**Mus musculus Ror2 – Tyrosine-protein kinase transmembrane receptor ROR2**

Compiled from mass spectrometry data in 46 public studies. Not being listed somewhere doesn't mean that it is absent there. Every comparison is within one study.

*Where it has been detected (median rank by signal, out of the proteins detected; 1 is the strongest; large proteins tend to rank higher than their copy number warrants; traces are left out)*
• somites  rank 1800 of 7500 (1 study)
• anterior presomitic mesoderm  rank 1800 of 7500 (1 study)
• fibroblasts  rank 2100 of 7900 (1 study)
• posterior presomitic mesoderm  rank 2100 of 7400 (1 study)
• nucleus pulposus  rank 2300 of 4300 (1 study)
• pancreatic islets  rank 3200 of 8400 (3 studies, 3100 to 4900)
• skin fibroblasts  rank 2700 of 5400 (1 study)
• skin  rank 2800 of 5500 (2 studies, 910 to 4700)
• embryonic fibroblasts  rank 3100 of 6600 (10 studies, middle half 2700 to 3600)
• cardiac outflow tract  rank 3100 of 6200 (1 study)
• head  rank 3000 of 5800 (1 study)
• embryonic stem cells  rank 3200 of 5700 (3 studies, 3100 to 5000)
• embryo head  rank 3600 of 7400 (1 study)
• gastruloids  rank 2900 of 4400 (1 study)
• embryo  rank 3400 of 5700 (1 study)
• kidney glomerulus  rank 4300 of 8800 (1 study)
• cortical astrocytes  rank 3800 of 6500 (1 study)
• stomach  rank 4100 of 7700 (3 studies, 3000 to 4400)
• colon  rank 4600 of 9400 (2 studies, 4200 to 5100)
• large intestine  rank 4200 of 7300 (1 study)
• NIH-3T3 cells  rank 4300 of 6800 (2 studies, 4000 to 4700)
• pancreas  rank 4900 of 7900 (1 study)
• ovary  rank 4700 of 6900 (2 studies, 4000 to 5500)
• lung  rank 5600 of 9100 (2 studies, 4600 to 6600)
• MIN6 cells  rank 5500 of 8300 (1 study)

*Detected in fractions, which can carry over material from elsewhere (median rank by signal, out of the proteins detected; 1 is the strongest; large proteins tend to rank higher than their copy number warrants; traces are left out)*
• embryonic stem cells, cell surface  rank 95 of 1000 (1 study)

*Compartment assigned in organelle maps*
• plasma membrane  cortical neurons, E14TG2a cells

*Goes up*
• decellularized extracellular matrix of colon from mice | DSS colitis day 10 vs healthy | 1.7× (n=5)
• mouse embryonic fibroblasts and early iPSC colonies during reprogramming with Yamanaka factors | CYLD-deficient vs wild-type, day 3 of reprogramming | 1.8× (n=3)
• mouse embryonic fibroblasts and early iPSC colonies during reprogramming with Yamanaka factors | CYLD-deficient vs wild-type, day 4 of reprogramming | 1.5× (n=3)
• 46C mouse embryonic stem cells | 2i + LIF medium vs serum + LIF medium | 2.3× (n=2)
• mouse embryonic stem cell-derived gastruloids | 72 h vs 0 h | 3.5× (n=3)
• mouse embryonic stem cell-derived gastruloids | 96 h vs 0 h | 3.7× (n=3)
• mouse embryonic stem cell-derived gastruloids | 120 h vs 0 h | 4× (n=3)

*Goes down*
• tibial cortical bone of adult male C57BL/6JCrl mice with bone marrow removed | adenine-induced chronic kidney disease vs control diet, both vehicle-treated | 1.6× (n=5)
• kidney of C57BL/6J mice | 4 weeks vs 1 week of age | 1.7× (n=10)
• quiescent primary lung fibroblasts from mice, grown to confluence in culture | 450 mOsm/l medium vs 350 mOsm/l control, both at 37 °C | 1.5× (n=2)
• pancreatic islets of female mice | beta-cell Vps41 knockout vs floxed control | 2× (n=3)

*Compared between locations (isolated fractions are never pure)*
• FACS-sorted cells from mouse embryonic stem cell-derived gastruloids | BFP-positive vs reporter-negative cells | 1.7× lower (n=3)
• FACS-sorted cells from mouse embryonic stem cell-derived gastruloids | RFP-positive vs reporter-negative cells | 1.6× lower (n=3)

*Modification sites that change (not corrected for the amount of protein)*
• S449 phosphorylation (Q9Z138): ULK1/ULK2 double knockout mouse embryonic fibroblasts | HBSS starvation (1 h) vs fed DMEM, in ULK1-re-expressing cells | 1.7× lower (n=5)